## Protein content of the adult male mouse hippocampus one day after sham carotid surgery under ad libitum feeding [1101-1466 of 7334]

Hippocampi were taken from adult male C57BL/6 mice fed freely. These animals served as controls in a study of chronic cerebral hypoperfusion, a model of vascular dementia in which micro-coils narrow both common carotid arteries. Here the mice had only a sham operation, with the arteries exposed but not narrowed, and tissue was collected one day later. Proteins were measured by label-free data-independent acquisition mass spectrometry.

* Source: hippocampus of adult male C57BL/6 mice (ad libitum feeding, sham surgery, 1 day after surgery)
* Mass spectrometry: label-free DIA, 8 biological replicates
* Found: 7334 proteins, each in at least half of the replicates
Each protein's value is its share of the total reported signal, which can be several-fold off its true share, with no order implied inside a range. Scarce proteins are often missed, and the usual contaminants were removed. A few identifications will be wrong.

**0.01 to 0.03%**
* Aars1 – Alanine--tRNA ligase, cytoplasmic
* Acaa1a – 3-ketoacyl-CoA thiolase A, peroxisomal
* Acad9 – Complex I assembly factor ACAD9, mitochondrial
* Acadm – Medium-chain specific acyl-CoA dehydrogenase, mitochondrial
* Acat2 – Acetyl-CoA acetyltransferase, cytosolic
* Aco1 – Cytoplasmic aconitate hydratase
* Acyp2 – Acylphosphatase-2
* Adam11 – Disintegrin and metalloproteinase domain-containing protein 11
* Adk – Adenosine kinase
* Adss2 – Adenylosuccinate synthetase isozyme 2
* Agap3 – Arf-GAP with GTPase, ANK repeat and PH domain-containing protein 3
* Agpat1 – 1-acyl-sn-glycerol-3-phosphate acyltransferase alpha
* Ahcyl2 – Putative adenosylhomocysteinase 3
* Aifm1 – Apoptosis-inducing factor 1, mitochondrial
* Akap5 – A-kinase anchor protein 5
* Akr7a2 – Aflatoxin B1 aldehyde reductase member 2
* Alad – Delta-aminolevulinic acid dehydratase
* Aldh1a1 – Aldehyde dehydrogenase 1A1
* Aldh1b1 – Aldehyde dehydrogenase X, mitochondrial
* Ampd2 – AMP deaminase 2
* Anxa3 – Annexin A3
* Ap1m1 – AP-1 complex subunit mu-1
* Ap3d1 – AP-3 complex subunit delta-1
* Ap3s1 – AP-3 complex subunit sigma-1
* Aprt – Adenine phosphoribosyltransferase
* Aqp4 – Aquaporin-4
* Arf4 – ADP-ribosylation factor 4
* Arfgap1 – ADP-ribosylation factor GTPase-activating protein 1
* Arih2 – E3 ubiquitin-protein ligase ARIH2
* Arsb – Arylsulfatase B
* Asap1 – Arf-GAP with SH3 domain, ANK repeat and PH domain-containing protein 1
* Aspa – Aspartoacylase
* Atp6v1b1 – V-type proton ATPase subunit B, kidney isoform
* Bag6 – Large proline-rich protein BAG6
* Bcas1 – Breast carcinoma-amplified sequence 1 homolog
* Bcat1 – Branched-chain-amino-acid aminotransferase, cytosolic
* Blmh – Bleomycin hydrolase
* Blvra – Biliverdin reductase A
* Bpnt1 – 3'(2'),5'-bisphosphate nucleotidase 1
* C2cd2l – Phospholipid transfer protein C2CD2L
* Cacna2d3 – Voltage-dependent calcium channel subunit alpha-2/delta-3
* Cacnb4 – Voltage-dependent L-type calcium channel subunit beta-4
* Cacybp – Calcyclin-binding protein
* Camk1d – Calcium/calmodulin-dependent protein kinase type 1D
* Camkk1 – Calcium/calmodulin-dependent protein kinase kinase 1
* Capn2 – Calpain-2 catalytic subunit
* Carhsp1 – Calcium-regulated heat stable protein 1
* Cask – Peripheral plasma membrane protein CASK
* Ccdc177 – Coiled-coil domain-containing protein 177
* Cd9 – CD9 antigen
* Cenpv – Centromere protein V
* Cept1 – Choline/ethanolaminephosphotransferase 1
* Chl1 – Neural cell adhesion molecule L1-like protein
* Cnksr2 – Connector enhancer of kinase suppressor of ras 2
* Cntnap2 – Contactin-associated protein-like 2
* Copa – Coatomer subunit alpha
* Copg1 – Coatomer subunit gamma-1
* Cops4 – COP9 signalosome complex subunit 4
* Cops6 – COP9 signalosome complex subunit 6
* Coro1b – Coronin-1B
* Coro7 – Coronin-7
* Cox7c – Cytochrome c oxidase subunit 7C, mitochondrial
* Cpne4 – Copine-4
* Crip2 – Cysteine-rich protein 2
* Crkl – Crk-like protein
* Cryz – Quinone oxidoreductase
* Cse1l – Exportin-2
* Csnk2b – Casein kinase II subunit beta
* Cspg5 – Chondroitin sulfate proteoglycan 5
* Cul3 – Cullin-3
* Cuta – Protein CutA
* Cyb5r1 – NADH-cytochrome b5 reductase 1
* Cyfip1 – Cytoplasmic FMR1-interacting protein 1
* Dbt – Lipoamide acyltransferase component of branched-chain alpha-keto acid dehydrogenase complex, mitochondrial
* Dclk2 – Serine/threonine-protein kinase DCLK2
* Ddx1 – ATP-dependent RNA helicase DDX1
* Decr1 – 2,4-dienoyl-CoA reductase [(3E)-enoyl-CoA-producing], mitochondrial
* Dgkb – Diacylglycerol kinase beta
* Dgkg – Diacylglycerol kinase gamma
* Dlgap1 – Disks large-associated protein 1
* Dlgap3 – Disks large-associated protein 3
* Dnaja3 – DnaJ homolog subfamily A member 3, mitochondrial
* Dnajc19 – Mitochondrial import inner membrane translocase subunit TIM14
* Dnajc5 – DnaJ homolog subfamily C member 5
* Dnpep – Aspartyl aminopeptidase
* Dusp3 – Dual specificity protein phosphatase 3
* Dynll1 – Dynein light chain 1, cytoplasmic
* Eci1 – Enoyl-CoA delta isomerase 1, mitochondrial
* Eif2s3x – Eukaryotic translation initiation factor 2 subunit 3, X-linked
* Eif4a1 – Eukaryotic initiation factor 4A-I
* Eif4b – Eukaryotic translation initiation factor 4B
* Eif5 – Eukaryotic translation initiation factor 5
* Elavl1 – ELAV-like protein 1
* Elfn2 – Protein phosphatase 1 regulatory subunit 29
* Elmo2 – Engulfment and cell motility protein 2
* Elob – Elongin-B
* Enoph1 – Enolase-phosphatase E1
* Epha4 – Ephrin type-A receptor 4
* Ephx2 – Bifunctional epoxide hydrolase 2
* Eprs1 – Bifunctional glutamate/proline--tRNA ligase
* Ermn – Ermin
* Exoc4 – Exocyst complex component 4
* Faah – Fatty-acid amide hydrolase 1
* FAM120A – Constitutive coactivator of PPAR-gamma-like protein 1
* Farsa – Phenylalanine--tRNA ligase alpha subunit
* Farsb – Phenylalanine--tRNA ligase beta subunit
* Fbxl16 – F-box/LRR-repeat protein 16
* Fbxo41 – F-box only protein 41
* Fgf12 – Fibroblast growth factor 12
* G3bp2 – Ras GTPase-activating protein-binding protein 2
* Gaa – Lysosomal alpha-glucosidase
* Gabbr1 – Gamma-aminobutyric acid type B receptor subunit 1
* Gabrb1 – Gamma-aminobutyric acid receptor subunit beta-1
* Gabrb3 – Gamma-aminobutyric acid receptor subunit beta-3
* Gad1 – Glutamate decarboxylase 1
* Gclc – Glutamate--cysteine ligase catalytic subunit
* Gnl1 – Guanine nucleotide-binding protein-like 1
* Gpx4 – Phospholipid hydroperoxide glutathione peroxidase GPX4
* Gria3 – Glutamate receptor 3
* Grin2a – Glutamate receptor ionotropic, NMDA 2A
* Grin2b – Glutamate receptor ionotropic, NMDA 2B
* Grm2 – Metabotropic glutamate receptor 2
* Grm5 – Metabotropic glutamate receptor 5
* H2bc26/H2bu2 – Histone H2B type 3-B
* Hagh – Hydroxyacylglutathione hydrolase, mitochondrial
* Hapln2 – Hyaluronan and proteoglycan link protein 2
* Hdgfl3 – Hepatoma-derived growth factor-related protein 3
* Hdhd2 – Haloacid dehalogenase-like hydrolase domain-containing protein 2
* Hexb – Beta-hexosaminidase subunit beta
* Hibadh – 3-hydroxyisobutyrate dehydrogenase, mitochondrial
* Hnrnpdl – Heterogeneous nuclear ribonucleoprotein D-like
* Hnrnpr – Heterogeneous nuclear ribonucleoprotein R
* Hsd17b4 – Peroxisomal multifunctional enzyme type 2
* Hsd17b8 – (3R)-3-hydroxyacyl-CoA dehydrogenase
* Iars2 – Isoleucine--tRNA ligase, mitochondrial
* Ide – Insulin-degrading enzyme
* Inpp1 – Inositol polyphosphate 1-phosphatase
* Irgq – Immunity-related GTPase family Q protein
* Itpr1 – Inositol 1,4,5-trisphosphate-gated calcium channel ITPR1
* Ivd – Isovaleryl-CoA dehydrogenase, mitochondrial
* Kcna2 – Potassium voltage-gated channel subfamily A member 2
* Kgd4 – Alpha-ketoglutarate dehydrogenase component 4
* Khsrp – Far upstream element-binding protein 2
* Kif21a – Kinesin-like protein KIF21A
* Kifap3 – Kinesin-associated protein 3
* Kpna3 – Importin subunit alpha-4
* Kras – GTPase KRas
* L1cam – Neural cell adhesion molecule L1
* Lcmt1 – Leucine carboxyl methyltransferase 1
* Lmna – Prelamin-A/C
* Lmnb2 – Lamin-B2
* Lonp1 – Lon protease homolog, mitochondrial
* Lrp1 – Prolow-density lipoprotein receptor-related protein 1
* Lrpprc – Leucine-rich PPR motif-containing protein, mitochondrial
* Lrrc57 – Leucine-rich repeat-containing protein 57
* Lysmd1 – LysM and putative peptidoglycan-binding domain-containing protein 1
* M6pr – Cation-dependent mannose-6-phosphate receptor
* Madd – MAP kinase-activating death domain protein
* Map1lc3b – Microtubule-associated protein 1 light chain 3 beta
* Map1s – Microtubule-associated protein 1S
* Mapk3 – Mitogen-activated protein kinase 3
* Mapre2 – Microtubule-associated protein RP/EB family member 2
* Mark3 – MAP/microtubule affinity-regulating kinase 3
* Mat2a – S-adenosylmethionine synthase isoform type-2
* Mcts1 – Malignant T-cell-amplified sequence 1
* Mcu – Calcium uniporter protein, mitochondrial
* Mical3 – [F-actin]-monooxygenase MICAL3
* Mob4 – MOB-like protein phocein
* Mogs – Mannosyl-oligosaccharide glucosidase
* Mpst – 3-mercaptopyruvate sulfurtransferase
* Mras – Ras-related protein M-Ras
* Mt-Cyb – Cytochrome b
* Mtcl3 – Microtubule cross-linking factor 3
* Mtnd1 – NADH-ubiquinone oxidoreductase chain 1
* Mtnd4 – NADH-ubiquinone oxidoreductase chain 4
* Mtnd5 – NADH-ubiquinone oxidoreductase chain 5
* Mtpn – Myotrophin
* Mycbp2 – E3 ubiquitin-protein ligase MYCBP2
* Myg1 – MYG1 exonuclease
* Nap1l4 – Nucleosome assembly protein 1-like 4
* Naxd – ATP-dependent (S)-NAD(P)H-hydrate dehydratase
* Nbea – Neurobeachin
* Nceh1 – Neutral cholesterol ester hydrolase 1
* Nckipsd – NCK-interacting protein with SH3 domain
* Ncs1 – Neuronal calcium sensor 1
* Ndrg1 – Protein NDRG1
* Ndufab1 – Acyl carrier protein, mitochondrial
* Ndufb11 – NADH dehydrogenase [ubiquinone] 1 beta subcomplex subunit 11, mitochondrial
* Ndufs6 – NADH dehydrogenase [ubiquinone] iron-sulfur protein 6, mitochondrial
* Nfu1 – NFU1 iron-sulfur cluster scaffold homolog, mitochondrial
* Nif3l1 – NIF3-like protein 1
* Npm1 – Nucleophosmin
* Nrxn3 – Neurexin-3
* Nudc – Nuclear migration protein nudC
* Olfm1 – Noelin
* Pa2g4 – Proliferation-associated protein 2G4
* Pafah1b3 – Platelet-activating factor acetylhydrolase IB subunit alpha1
* Paics – Bifunctional phosphoribosylaminoimidazole carboxylase/phosphoribosylaminoimidazole succinocarboxamide synthetase
* Pck2 – Phosphoenolpyruvate carboxykinase [GTP], mitochondrial
* Pdcd6 – Programmed cell death protein 6
* Pdcd6ip – Programmed cell death 6-interacting protein
* Pde1b – Dual specificity calcium/calmodulin-dependent 3',5'-cyclic nucleotide phosphodiesterase 1B
* Pdk1 – [Pyruvate dehydrogenase (acetyl-transferring)] kinase isozyme 1, mitochondrial
* Pepd – Xaa-Pro dipeptidase
* Pex5l – PEX5-related protein
* Pgm5 – Phosphoglucomutase-like protein 5
* Phactr1 – Phosphatase and actin regulator 1
* Picalm – Phosphatidylinositol-binding clathrin assembly protein
* Pin1 – Peptidyl-prolyl cis-trans isomerase NIMA-interacting 1
* Pip4k2c – Phosphatidylinositol 5-phosphate 4-kinase type-2 gamma
* Pitpnm1 – Membrane-associated phosphatidylinositol transfer protein 1
* Plppr4 – Phospholipid phosphatase-related protein type 4
* Plxna4 – Plexin-A4
* Pmm1 – Phosphomannomutase 1
* Pnp – Purine nucleoside phosphorylase
* Ppm1h – Protein phosphatase 1H
* Ppp1cc – Serine/threonine-protein phosphatase PP1-gamma catalytic subunit
* Ppp1r9b – Neurabin-2
* Ppp2r2c – Serine/threonine-protein phosphatase 2A 55 kDa regulatory subunit B gamma isoform
* Ppp2r5d – Serine/threonine-protein phosphatase 2A 56 kDa regulatory subunit
* Ppp2r5e – Serine/threonine-protein phosphatase 2A 56 kDa regulatory subunit epsilon isoform
* Praf2 – PRA1 family protein 2
* Prep – Prolyl endopeptidase
* Prkaca – cAMP-dependent protein kinase catalytic subunit alpha
* Prkar1b – cAMP-dependent protein kinase type I-beta regulatory subunit
* Prkca – Protein kinase C alpha type
* Prmt1 – Protein arginine N-methyltransferase 1
* Prpf19 – Pre-mRNA-processing factor 19
* Prpsap2 – Phosphoribosyl pyrophosphate synthase-associated protein 2
* Prrt3 – Proline-rich transmembrane protein 3
* Prxl2b – Prostamide/prostaglandin F synthase
* Psip1 – PC4 and SFRS1-interacting protein
* Psma3 – Proteasome subunit alpha type-3
* Psmb5 – Proteasome subunit beta type-5
* Psmb6 – Proteasome subunit beta type-6
* Psmd13 – 26S proteasome non-ATPase regulatory subunit 13
* Psmd2 – 26S proteasome non-ATPase regulatory subunit 2
* Psmd7 – 26S proteasome non-ATPase regulatory subunit 7
* Psmd8 – 26S proteasome non-ATPase regulatory subunit 8
* Psmd9 – 26S proteasome non-ATPase regulatory subunit 9
* Psph – Phosphoserine phosphatase
* Ptbp2 – Polypyrimidine tract-binding protein 2
* Ptpn11 – Tyrosine-protein phosphatase non-receptor type 11
* Ptpra – Receptor-type tyrosine-protein phosphatase alpha
* Ptprd – Receptor-type tyrosine-protein phosphatase delta
* Ptprs – Receptor-type tyrosine-protein phosphatase S
* Puf60 – Poly(U)-binding-splicing factor PUF60
* Pygm – Glycogen phosphorylase, muscle form
* Rab39a – Ras-related protein Rab-39A
* Rab39b – Ras-related protein Rab-39B
* Rab6b – Ras-related protein Rab-6B
* Rab8b – Ras-related protein Rab-8B
* Rabl6 – Rab-like protein 6
* Ranbp1 – Ran-specific GTPase-activating protein
* Rap1a – Ras-related protein Rap-1A
* Rap1gap – Rap1 GTPase-activating protein 1
* Rapgef2 – Rap guanine nucleotide exchange factor 2
* Rbbp9 – Serine hydrolase RBBP9
* Rbm39 – RNA-binding protein 39
* Reep5 – Receptor expression-enhancing protein 5
* Rheb – GTP-binding protein Rheb
* Rimbp2 – RIMS-binding protein 2
* Rpl10 – Large ribosomal subunit protein uL16
* Rpl10a – Large ribosomal subunit protein uL1
* Rpl15 – Large ribosomal subunit protein eL15
* Rpl19 – Large ribosomal subunit protein eL19
* Rpl23a – Large ribosomal subunit protein uL23
* Rpl32 – Large ribosomal subunit protein eL32
* Rpl38 – Large ribosomal subunit protein eL38
* Rpn1 – Dolichyl-diphosphooligosaccharide--protein glycosyltransferase subunit 1
* Rpn2 – Dolichyl-diphosphooligosaccharide--protein glycosyltransferase subunit 2
* Rps11 – Small ribosomal subunit protein uS17
* Rps14 – Small ribosomal subunit protein uS11
* Rps17 – Small ribosomal subunit protein eS17
* Rps21 – Small ribosomal subunit protein eS21
* Rsu1 – Ras suppressor protein 1
* Rtcb – RNA-splicing ligase RtcB homolog
* S100b – Protein S100-B
* Sacm1l – Phosphatidylinositol-3-phosphatase SAC1
* Sbf1 – Myotubularin-related protein 5
* Scai – Protein SCAI
* Scg2 – Secretogranin-2
* Scn2a – Sodium channel protein type 2 subunit alpha
* Sdr39u1 – Epimerase family protein SDR39U1
* Sec14l2 – SEC14-like protein 2
* Sec24b – Sec24 related gene family, member B (S. cerevisiae)
* Serbp1 – SERPINE1 mRNA-binding protein 1
* Serpinb1a – Leukocyte elastase inhibitor A
* Serpinb6 – Serpin B6
* Set – Protein SET
* Sgta – Small glutamine-rich tetratricopeptide repeat-containing protein alpha
* Sh3bgrl – Adapter Sh3bgrl
* Sh3gl1 – Endophilin-A2
* Shank3 – SH3 and multiple ankyrin repeat domains protein 3
* Shisa7 – Protein shisa-7
* Shroom2 – Protein Shroom2
* Slc25a18 – Mitochondrial glutamate carrier 2
* Slc25a23 – Mitochondrial adenyl nucleotide antiporter SLC25A23
* Slc32a1 – Vesicular inhibitory amino acid transporter
* Slc6a17 – Sodium-dependent neutral amino acid transporter SLC6A17
* Smad4 – Mothers against decapentaplegic homolog 4
* Smap2 – Stromal membrane-associated protein 2
* Snph – Syntaphilin
* Snrnp70 – U1 small nuclear ribonucleoprotein 70 kDa
* Snrpb – Small nuclear ribonucleoprotein-associated protein B
* Snx2 – Sorting nexin-2
* Snx27 – Sorting nexin-27
* Sorbs2 – Sorbin and SH3 domain-containing protein 2
* Srgap3 – SLIT-ROBO Rho GTPase-activating protein 3
* Srsf2 – Serine/arginine-rich splicing factor 2
* Ssb – Lupus La protein homolog
* Stoml2 – Stomatin-like protein 2, mitochondrial
* Strap – Serine-threonine kinase receptor-associated protein
* Strn4 – Striatin-4
* Stx7 – Syntaxin-7
* Stxbp5l – Syntaxin-binding protein 5-like
* Sugt1 – Protein SGT1 homolog
* Surf4 – Surfeit locus protein 4
* Syt12 – Synaptotagmin-12
* Syt5 – Synaptotagmin-5
* Syt7 – Synaptotagmin-7
* Tanc1 – Protein TANC1
* Tars1 – Threonine--tRNA ligase 1, cytoplasmic
* Tbc1d10b – TBC1 domain family member 10B
* Tbc1d24 – TBC1 domain family member 24
* Tecpr2 – Tectonin beta-propeller repeat containing 2
* Tfg – TFG protein
* Thop1 – Thimet oligopeptidase
* Tln2 – Talin-2
* Tmed10 – Transmembrane emp24 domain-containing protein 10
* Tmem33 – Transmembrane protein 33
* Tmx2 – Thioredoxin-related transmembrane protein 2
* Tnks1bp1 – 182 kDa tankyrase-1-binding protein
* Tnpo2 – Transportin-2
* Tom1 – Target of Myb1 membrane trafficking protein
* Tomm34 – Mitochondrial import receptor subunit TOM34
* Tpd52 – Tumor protein D52
* Tpd52l2 – Tumor protein D54
* Tpp1 – Tripeptidyl-peptidase 1
* Tprg1l – Tumor protein p63-regulated gene 1-like protein
* Tra2b – Transformer-2 protein homolog beta
* Trap1 – Heat shock protein 75 kDa, mitochondrial
* Trappc3 – Trafficking protein particle complex subunit 3
* Trim3 – Tripartite motif-containing protein 3
* Trio – Triple functional domain protein
* Tuba3a – Tubulin alpha-3 chain
* Tusc2 – Tumor suppressor candidate 2
* Txndc17 – Thioredoxin domain-containing protein 17
* Txnrd1 – Thioredoxin reductase 1, cytoplasmic
* U2af1 – Splicing factor U2AF 35 kDa subunit
* Ube2k – Ubiquitin-conjugating enzyme E2 K
* Uchl3 – Ubiquitin carboxyl-terminal hydrolase isozyme L3
* Unc13a – Protein unc-13 homolog A
* Upf1 – Regulator of nonsense transcripts 1
* Uso1 – General vesicular transport factor p115
* Vamp1 – Vesicle-associated membrane protein 1
* Vars1 – Valine--tRNA ligase
* Vcl – Vinculin
* Vps29 – Vacuolar protein sorting-associated protein 29
* Vps45 – Vacuolar protein sorting-associated protein 45
* Vps4a – Vacuolar protein sorting-associated protein 4A
* Vps51 – Vacuolar protein sorting-associated protein 51 homolog
* Wasf3 – Actin-binding protein WASF3
* Wbp2 – WW domain-binding protein 2
* Wdr13 – WD repeat-containing protein 13
* Wdr47 – WD repeat-containing protein 47